DNASE1L3, Deoxyribonuclease gamma, Homo sapiens [Q13609]

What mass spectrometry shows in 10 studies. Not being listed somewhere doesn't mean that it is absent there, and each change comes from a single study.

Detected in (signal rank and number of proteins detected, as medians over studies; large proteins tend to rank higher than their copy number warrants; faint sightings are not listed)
  meninges: no. 730 of 3100 (1 study)
  tumor interstitial fluid: no. 870 of 2200 (1 study)
  bile: no. 1100 of 2000 (2 studies)
  skull: no. 1700 of 3300 (1 study)
  gingival crevicular fluid (Homo sapiens with microbial community): no. 1700 of 2500 (1 study)
  skull bone marrow: no. 2700 of 4300 (1 study)
  blood outgrowth endothelial cells: no. 3700 of 8300 (1 study)
  lung tumor: no. 4200 of 6800 (2 studies, 3900 to 4500)
  liver sinusoidal endothelial cells: no. 4400 of 6800 (1 study)
  cardiac endothelial cells: no. 5000 of 8400 (1 study)